== Caenorhabditis elegans mat-3, Cell division cycle protein 23 homolog ==

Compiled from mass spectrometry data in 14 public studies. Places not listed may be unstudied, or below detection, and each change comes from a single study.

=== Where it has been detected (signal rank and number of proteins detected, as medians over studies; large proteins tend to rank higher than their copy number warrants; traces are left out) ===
- young adult: no. 2600 of 5400 (1 study)
- whole animal: no. 2800 of 5000 (3 studies, 2500 to 3300)
- whole body: no. 3000 of 5200 (5 studies, 1800 to 3500)
- whole organism: no. 2900 of 4800 (4 studies, 1700 to 3400)

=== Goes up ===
- day 6 vs day 0, wild type, in insoluble protein aggregates from Caenorhabditis elegans: 1.8-fold (n=3)

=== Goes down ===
- adult day 12 vs adult day 2, both control RNAi, in whole adult Caenorhabditis elegans worms fed E. coli HT115: 1.7-fold (n=5)